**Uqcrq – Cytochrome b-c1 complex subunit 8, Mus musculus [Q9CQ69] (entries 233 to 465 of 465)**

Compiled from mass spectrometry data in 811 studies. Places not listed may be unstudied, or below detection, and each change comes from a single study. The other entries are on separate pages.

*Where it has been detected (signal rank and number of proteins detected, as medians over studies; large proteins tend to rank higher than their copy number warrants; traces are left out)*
blastocyst; no. 1600 of 4400 (3 studies, 840 to 2500)
forepaw; no. 1400 of 3500 (1 study)
kidney glomerulus; no. 2300 of 8800 (1 study)
primary hepatocytes; no. 1700 of 4900 (2 studies, 300 to 3100)
reprogrammed hepatocytes; no. 1500 of 3800 (1 study)
calvarial osteoblasts; no. 1700 of 4800 (1 study)
AML cells; no. 1800 of 5600 (1 study)
glomerular endothelial cells; no. 1600 of 4000 (1 study)
skin fibroblasts; no. 1800 of 5400 (1 study)
head; no. 1900 of 5800 (1 study)
bone marrow-derived dendritic cells; no. 1400 of 2900 (2 studies, 600 to 2100)
bone marrow pro/pre-B cells; no. 1600 of 4200 (1 study)
fibroblasts; no. 2000 of 6400 (2 studies, 1800 to 2300)
lymph node fibroblastic reticular cells; no. 1300 of 2800 (1 study)
peritoneal mast cells; no. 1800 of 4700 (1 study)
LLC cells; no. 2000 of 5500 (1 study)
NSC-34 cells; no. 2100 of 6300 (1 study)
Pfa1 cells; no. 1700 of 4100 (1 study)
natural killer cells; no. 1800 of 4600 (2 studies, 960 to 2700)
cortical cultures (Mus musculus with Human alphaherpesvirus 1); no. 1800 of 4100 (1 study)
NIH-3T3 cells; no. 1900 of 4900 (7 studies, 920 to 2700)
MPC3 cells; no. 1400 of 2500 (1 study)
cortical cultures; no. 1800 of 4200 (1 study)
spleen T cells; no. 1600 of 3300 (1 study)
neocortex; no. 2000 of 5100 (1 study)
synovial fluid cells; no. 1600 of 3100 (1 study)
forebrain; no. 2000 of 4700 (2 studies, 990 to 3000)
renal proximal tubule cells; no. 1300 of 2000 (1 study)
full-grown oocytes; no. 1400 of 2200 (1 study)
3T3-L1 adipocytes; no. 1600 of 3000 (1 study)
lymph node T cells; no. 2500 of 7000 (1 study)
tail tendon; no. 1500 of 2300 (1 study)
cortical thymic epithelial cells; no. 1700 of 2900 (1 study)
muscle stem cells; no. 2400 of 5900 (2 studies, 1700 to 3000)
lung fibroblasts; no. 2600 of 7100 (1 study)
saliva; no. 1700 of 2700 (1 study)
forebrain excitatory neurons; no. 2200 of 4700 (1 study)
liver sinusoidal endothelial cells; no. 2700 of 6500 (1 study)
retinal progenitor cells; no. 2300 of 4700 (1 study)
mast cells; no. 2700 of 6600 (1 study)
muscle satellite cells; no. 1700 of 2700 (1 study)
lens fiber cells; no. 1600 of 2400 (1 study)
cortical astrocytes; no. 2700 of 6500 (1 study)
CLU177 cells; no. 2200 of 4100 (1 study)
cortical GFP-negative cells; no. 2000 of 3200 (1 study)
pericytes; no. 2500 of 5000 (1 study)
C2C12 cells; no. 3000 of 6100 (2 studies, 980 to 5000)
N9 microglia; no. 3000 of 6300 (1 study)
iKras PDAC cells; no. 2800 of 5100 (1 study)
NCU10K cells; no. 2400 of 3600 (1 study)
mixed forebrain culture; no. 2300 of 3300 (1 study)
cytotoxic T cells; no. 3300 of 6600 (5 studies, 2200 to 3600)
bone marrow neutrophils; no. 2400 of 3400 (1 study)
tenocytes; no. 3300 of 6200 (1 study)
cortical neurons (Mus musculus with West Nile virus); no. 2900 of 4800 (1 study)
Th2 cells; no. 3700 of 7200 (2 studies, 2500 to 4800)
MH22a cells; no. 3600 of 6300 (1 study)
E0771 cells; no. 3500 of 6000 (1 study)
B16-F10 cells; no. 4300 of 7400 (1 study)
embryo head; no. 4300 of 7400 (1 study)
IMG microglial cells; no. 4500 of 7700 (2 studies, 4400 to 4500)
ML-1 cells; no. 4700 of 7000 (1 study)

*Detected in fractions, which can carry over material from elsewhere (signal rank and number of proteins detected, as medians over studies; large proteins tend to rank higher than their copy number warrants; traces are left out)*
heart, amyloid fibrils; no. 21 of 310 (1 study)
brown adipocytes, mitochondria; no. 76 of 3200 (1 study)
cortical neuron soma, soma; no. 150 of 5800 (1 study)
kidney, nuclear extract; no. 170 of 7200 (1 study)
skeletal muscle, mitochondria; no. 39 of 340 (3 studies, 37 to 110)
cerebral cortex, synaptosomes; no. 200 of 8100 (1 study)
striatum, synaptic membranes; no. 120 of 2700 (2 studies, 54 to 190)
heart, membranes; no. 150 of 3800 (2 studies, 71 to 220)
heart, mitochondria; no. 74 of 890 (15 studies, middle half 56 to 96)
hippocampus, autophagic vesicles; no. 120 of 1800 (1 study)
brown adipose tissue, mitochondria; no. 96 of 1100 (7 studies, 56 to 260)
skeletal muscle, soluble fraction; no. 160 of 3100 (1 study)
hippocampus, synaptosomes; no. 170 of 3100 (5 studies, 88 to 550)
skeletal muscle, insoluble fraction; no. 140 of 1800 (1 study)
hippocampus, P2 membrane fraction; no. 180 of 2900 (1 study)
kidney, mitochondria; no. 140 of 1100 (2 studies, 100 to 170)
heart, integral membranes; no. 140 of 1100 (1 study)
brain, mitochondria; no. 210 of 2400 (3 studies, 77 to 520)
inferior colliculus, synaptosome-enriched P2 fraction; no. 300 of 4700 (1 study)
liver, nuclear extract; no. 360 of 6500 (1 study)
striatum, synaptic mitochondria; no. 140 of 1000 (1 study)
heart, decellularized extracellular matrix; no. 240 of 2600 (1 study)
cerebellar neurons, axons; no. 170 of 1100 (1 study)
synaptosomes; no. 260 of 2300 (2 studies, 160 to 350)
liver, membranes; no. 320 of 3500 (1 study)
liver, mitochondria; no. 220 of 1600 (9 studies, middle half 120 to 240)
neocortex, polysomes; no. 250 of 2000 (1 study)
kidney tubular epithelial cells, mitochondria; no. 210 of 1400 (1 study)
brain, extracellular vesicles; no. 210 of 1200 (2 studies, 190 to 220)
sciatic nerve, myelin; no. 190 of 1000 (1 study)
cerebral cortex, synaptic membranes; no. 200 of 1100 (1 study)
prefrontal cortex, synaptic membranes; no. 340 of 3100 (1 study)
GT1-7 cells, light organelle pellet; no. 370 of 3500 (1 study)
embryonic stem cells, nucleus; no. 510 of 6700 (1 study)
GT1-7 cells, mitochondria; no. 380 of 3400 (1 study)
striatum, synaptosomes; no. 590 of 7800 (1 study)
intestinal organoids, mitochondria; no. 350 of 2700 (1 study)
skeletal muscle, integral membranes; no. 220 of 1100 (1 study)
brain, myelin; no. 280 of 1600 (1 study)
gastrocnemius muscle, soluble fraction; no. 480 of 4300 (1 study)
brain and spinal cord, myelin; no. 510 of 4400 (1 study)
lung, extracellular vesicles; no. 460 of 3600 (1 study)
kidney, integral membranes; no. 320 of 1700 (1 study)
lung, nuclear extract; no. 690 of 7400 (1 study)
heart left ventricle, soluble fraction; no. 530 of 3800 (1 study)
cerebellum, synaptic membranes; no. 470 of 3000 (1 study)
cerebral cortex, synaptic fraction; no. 350 of 1700 (1 study)
cortical neuron neurites, neurites; no. 600 of 4500 (1 study)
cortical neurons, axons; no. 310 of 1100 (1 study)
Neuro-2a cells, soluble fraction; no. 320 of 1300 (1 study)
neocortex, 80S ribosomes; no. 440 of 2200 (1 study)
skeletal muscle, myofibrillar fraction; no. 310 of 1100 (1 study)
retina, membranes; no. 620 of 4200 (1 study)
cerebral cortex, synaptoneurosomes; no. 720 of 5500 (2 studies, 330 to 1100)
adipocytes, extracellular vesicles; no. 420 of 1800 (1 study)
spinal cord, insoluble fraction; no. 620 of 3800 (1 study)
cerebral cortex, cytosol; no. 910 of 8200 (1 study)
frontal cortex, synaptosomes; no. 590 of 3000 (1 study)
brain, membranes; no. 760 of 4000 (2 studies, 300 to 1200)
gonadal white adipocytes, culture medium; no. 1000 of 6900 (1 study)
brain microvessels, microvascular fragments; no. 1200 of 9100 (1 study)
hippocampus, synaptic membranes; no. 680 of 2900 (1 study)
intestine, integral membranes; no. 580 of 1900 (1 study)
bone marrow, membranes; no. 1300 of 8500 (1 study)
small intestinal epithelial cells, membranes; no. 1200 of 6400 (1 study)
stem cells, chromatin; no. 970 of 4300 (1 study)
liver, cytoplasm; no. 1200 of 6600 (1 study)
hepatic stellate cells, membranes; no. 970 of 3900 (1 study)
mesothelial cells, membranes; no. 1400 of 6000 (1 study)
brain, synaptoneurosomes; no. 1200 of 4300 (1 study)
hippocampus, cytosol; no. 1600 of 7800 (1 study)

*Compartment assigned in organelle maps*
mitochondrion; cortical neurons, primary neurons, liver, E14TG2a cells

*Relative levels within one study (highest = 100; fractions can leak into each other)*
heart mitochondria 100, brown adipose tissue mitochondria 67, liver mitochondria 38, kidney mitochondria 37
right ventricle 100, left ventricle 75, left atrium 42, right atrium 40
heart 100, kidney 41, cerebellum 37, liver 36, down to lung 25
kidney 100, lung 27, spleen 6, thymus 3
skeletal muscle 100, muscle-tendon junction 81, tendon 34
heart 100, kidney 39, skeletal muscle 29, stomach 20, down to lung 5
dorsal spinal cord 100, sciatic nerve 44, dorsal root ganglion 43, paw skin 12
fractions of neural stem cells: nucleus 100, whole 68, cytosol 32
fractions of 4T1 cells: blebbisomes 100, motile vesicles 73, 2800 g pellet 70, large extracellular vesicles 24, down to small extracellular vesicles 1

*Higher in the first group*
single pre-implantation mouse embryos | mTOR inhibitor (2 days) vs normal E4.5 | 2.4-fold (n=5)
single pre-implantation mouse embryos | FOXO inhibitor vs none, both under mTOR inhibitor for 5 days | 1.7-fold (n=4)
brain of C57BL/6J mice | 4 weeks vs 1 week of age | 2.4-fold (n=9)
brown adipose tissue of mice | 12 weeks high-fat diet vs chow diet, in wild type | 1.7-fold (n=4)
C2C12 mouse myoblast cells | Zbed6 knockout vs wild type | 1.8-fold
decellularized extracellular matrix of colon from mice | DSS colitis day 38 vs healthy | 2.2-fold (n=5)
decellularized extracellular matrix of colon from mice | DSS colitis day 80 vs healthy | 2.4-fold (n=5)
mouse embryonic fibroblasts and early iPSC colonies during reprogramming with Yamanaka factors | CYLD-deficient vs wild-type, day 3 of reprogramming | 2.3-fold (n=3)
mouse embryonic fibroblasts and early iPSC colonies during reprogramming with Yamanaka factors | CYLD-deficient vs wild-type, day 4 of reprogramming | 1.9-fold (n=3)
gastrocnemius muscle of adult male mice | COX10 knockout vs wild type | 2.6-fold (n=3)
mini-gut organoids grown from mouse Lgr5+ intestinal stem cells in Matrigel | differentiated enterocyte-like state (Wnt inhibition with IWP-2) vs crypt-like state (Wnt stimulation with CHIR99021) | 1.5-fold (n=3)
mini-gut organoids grown in Matrigel from mouse Lgr5+ intestinal stem cells | differentiated (Wnt inhibition, IWP-2) vs crypt-like (Wnt stimulation, CHIR99021) | 1.6-fold (n=3)
kidney of C57BL/6J mice | 4 weeks vs 1 week of age | 3.2-fold (n=10)
cultured primary mouse mast cells | IgE and IL-33 vs untreated | 1.5-fold (n=4)
neocortex lysate of CD-1 mice | E15.5 vs E14 | 1.8-fold (n=3)
primary hepatocytes isolated from liver of adult male C57BL/6NTac mice and 2D-cultured vs liver of adult male C57BL/6NTac mice | 24 h 2D culture of primary hepatocytes vs whole liver | 1.9-fold (n=8)
sorted male germ cells from mouse testis | zygotene vs leptotene spermatocytes | 1.8-fold (n=3)
subcutaneous white adipose tissue of male C57BL/6J mice | cold (5 °C) vs thermoneutral (30 °C), 3 weeks | 5-fold (n=5)
triceps muscle of mice | exercise training vs sedentary | 1.6-fold (n=5)

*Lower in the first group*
3T3-L1 adipocytes differentiated in culture | Lactobacillus reuteri lysate vs untreated, day 8 of differentiation | 2-fold (n=4)
primary B cells from mouse lymph nodes, activated in culture | LPS + IL-4 stimulation vs naive | 1.7-fold (n=3)
primary B cells from mouse lymph nodes | activated vs naive | 12-fold (n=3)
brown adipose tissue of adult mice | germline Ucp1 knockout vs wild type | 1.8-fold (n=8)
CD8+ T cells from wild-type mice | CD3/CD28 stimulation for 48 h vs not stimulated, Foxk1 knockout | 1.8-fold (n=4)
EpCAM+ colonic epithelial cells sorted from distal colon of C57BL/6 mice | wild-type C. rodentium-attached cells (6 dpi) vs uninfected | 1.6-fold (n=3)
EpCAM+ colonic epithelial cells sorted from distal colon of C57BL/6 mice | CRM12 C. rodentium-attached cells (6 dpi) vs uninfected | 1.5-fold (n=3)
in vitro activated cytotoxic T lymphocytes from mouse, maintained in IL-2 | Usp30 knockout vs wild type, IL-2 maintained | 3.6-fold (n=4)
in vitro activated cytotoxic T lymphocytes from mouse, maintained in IL-2 | Usp30 knockout vs wild type, both restimulated with anti-CD3 for 4.5 h | 4.1-fold (n=4)
in vitro activated cytotoxic T lymphocytes from mouse, maintained in IL-2 | Usp30 knockout vs wild type, both restimulated with anti-CD3 for 4.5 h plus cycloheximide | 3.9-fold (n=4)
mouse embryonic fibroblasts | 1.5 mM IMT (48 h) vs untreated control | 3.4-fold (n=4)
mouse E14Tg2a embryonic stem cells | 2iL to serum/LIF for 7 days vs 2iL | 1.7-fold (n=3)
epididymal visceral white adipose tissue of mice | 4 weeks high-fat diet then 4 weeks chow vs 8 weeks regular chow | 2.2-fold (n=5)
mouse EPP2 pancreatic cancer cells with doxycycline-induced Cas9 | 50 nM rapamycin (40 h) vs DMSO in control cells | 1.5-fold (n=5)
ultrapure mitochondria isolated from hearts of 11-week-old mice | Ssbp1 knockout vs control | 5-fold (n=5)
ultrapure mitochondria isolated from hearts of 17-week-old mice | Ssbp1 knockout vs control | 11-fold (n=5)
heart tissue of mice | heterozygous Chchd10 mutant knock-in vs wild type | 2.8-fold (n=4)
Percoll-purified mitochondria from hearts of mice | Polrmt knockout vs control | 3.5-fold (n=9)
Percoll-purified mitochondria from hearts of mice | Tfam knockout vs control | 6.1-fold (n=2)
Percoll-purified mitochondria from hearts of mice | Mterf4 knockout vs control | 6.6-fold (n=4)
Percoll-purified mitochondria from hearts of mice | Twnk knockout vs control | 2-fold (n=3)
intestinal crypts from 100-day-old Apc+/Min mice | Stard7 intestinal epithelial knockout vs Stard7 floxed control, in Apc+/Min mice | 1.6-fold (n=5)
intestinal epithelial cells isolated from the colon of mice | wild-type Citrobacter rodentium infection vs uninfected | 1.3-fold (n=2)
kidney of adult mice | unilateral ureteral obstruction vs sham operation | 3.9-fold (n=5)
kidney of mice with hepatocyte-specific Uox deletion and control mice | liver-specific Uox knockout vs control | 1.5-fold (n=6)
whole lenses of postnatal day 30 C57BL/6J mice vs whole lenses of postnatal day 1 C57BL/6J mice | postnatal day 30 vs postnatal day 1, wild type | 1.5-fold (n=3)
mitochondria isolated from liver of adult C3H/HeJ mice | DEN-induced tumor vs nontumor tissue of DEN-treated mice | 1.7-fold (n=9)
liver of C57BL/6N-background mice | Apc/Smad4 intestinal cancer cachexia vs wild-type littermates, males | 1.3-fold (n=2)
liver of BALB/c nude mice | SEKI melanoma xenograft cachexia vs tumour-free controls, females | 1.4-fold (n=2)
liver of 1-year-old mice | Fbxl4 knockout vs wild type | 1.7-fold (n=3)
liver of male C57BL/6 mice | CCl4 vs olive oil control | 1.4-fold (n=3)
liver of LAP-tTA/tetO-MYC mice | MYC-driven hepatocellular carcinoma (MYC on) vs normal liver (MYC off) | 3.9-fold (n=9)
liver tissue of adult male C57BL/6N mice on a chow diet | IMT vs vehicle, both on a chow diet | 2.7-fold (n=3)
liver tissue of adult male C57BL/6N mice on a high-fat diet | IMT vs vehicle, both on a high-fat diet | 2.1-fold (n=3)
ultrapure mitochondria isolated from liver of adult male C57BL/6N mice on a chow diet | IMT vs vehicle, both on a chow diet | 2.7-fold (n=3)
ultrapure mitochondria isolated from liver of adult male C57BL/6N mice on a high-fat diet | IMT vs vehicle, both on a high-fat diet | 2.2-fold (n=3)
liver of mice | advanced NASH (fibrotic) vs normal | 1.5-fold (n=8)
liver of mice | liver-specific Lonp1 knockout vs wild type | 2.3-fold (n=3)
cytoplasmic fraction of livers from 3-month-old C57BL/6 mice | hepatocyte-specific Atg7 knockout vs control | 1.8-fold
YFP-high sorted Purkinje neurons of mice | Mfn2 knockout vs control, at 8 weeks | 1.6-fold (n=3)
phagosomes isolated from RAW264.7 mouse macrophages | IFN-γ activation vs resting | 3.4-fold (n=3)
right ventricle of mice | Pkp2 conditional knockout vs control | 1.6-fold (n=5)
skeletal muscle of C57BL/6N mice | CAG-TFAM overexpression vs control | 4.1-fold (n=4)
superior mesenteric artery of 14-week-old mice | smooth muscle-specific LRP1 knockout vs wild type | 2.2-fold (n=4)

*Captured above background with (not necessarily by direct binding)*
affinity pull-downs from cultured mouse cells | wild-type bait pull-down vs control pull-down | 2.3-fold (n=3)
anti-GFP pull-downs from mouse MIN6 cells expressing GFP-liprin-α1 vs anti-GFP pull-downs from mouse MIN6 cells expressing GFP | GFP-liprin-α1 pull-down vs GFP alone, basal glucose | quantified only in Liprin basal (n=3)
sciatic nerve axoplasm of mice, pulled down with biotinylated RNA | B2 SINE 5' fragment RNA pull-down vs biotin-only pull-down | 3.8-fold (n=3)
sciatic nerve axoplasm of mice, pulled down with biotinylated RNA | B2 SINE 3' fragment RNA pull-down vs biotin-only pull-down | 3-fold (n=3)
streptavidin pull-downs from somatosensory cortex of Sim1-Cre mice (layer 5 PT neurons) | PSD-targeted TurboID vs no TurboID | quantified only in Sim1 PSD (n=2)
anti-FLAG pull-downs from testis of adult mice | FLAG knock-in pull-down vs control pull-down | quantified only in FLAG knock-in (n=2)

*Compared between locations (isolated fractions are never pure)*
extracellular vesicles from mouse 4T1 breast cancer cells | MoVes vs small EVs | 170-fold higher (n=3)
extracellular vesicles from mouse 4T1 breast cancer cells | MoVes vs large EVs | 2.6-fold higher (n=3)
Mus musculus | isolated brain endothelial cells vs full brain tissue | 1.8-fold lower (n=4)
Mus musculus | dorsal spinal cord vs dorsal root ganglia | 2.3-fold higher (n=6)
Mus musculus mitochondria | heart vs brown adipose tissue | 1.6-fold higher (n=5)
Mus musculus | heart vs skeletal muscle | 3-fold higher (n=4)
Mus musculus | kidney vs brain | 1.5-fold higher (n=2)
Mus musculus nuclear extract | kidney vs liver, ZT4 | 2.1-fold higher (n=3)
Mus musculus nuclear extract | kidney vs liver, ZT7 | 2.3-fold higher (n=3)
heart tissue of mice | left atrium vs left ventricle | 1.8-fold lower (n=3)
Mus musculus mitochondria | liver vs heart | 2.7-fold lower (n=5)
Mus musculus | liver vs brain | 1.5-fold lower (n=2)
Mus musculus | lung vs kidney | 3.9-fold lower (n=3)
Mus musculus nuclear extract | lung vs liver, ZT10 | 2.7-fold lower (n=3)
Mus musculus | mesangial cells vs endothelial cells | 2-fold higher (n=5)
mouse neural stem cells | nucleus vs cytosol | 3.1-fold higher (n=4)
Mus musculus | outer nuclear layer vs photoreceptor segments, in control mice | 12-fold lower (n=6)
heart tissue of mice | right atrium vs right ventricle | 2.5-fold lower (n=3)
soleus muscle of mice, dissected into parts | tendon vs central muscle | 3-fold lower (n=4)
soleus muscle of mice, dissected into parts | tendon vs muscle-tendon junction | 2.5-fold lower (n=4)
Mus musculus | thymus vs spleen | 2.3-fold lower (n=3)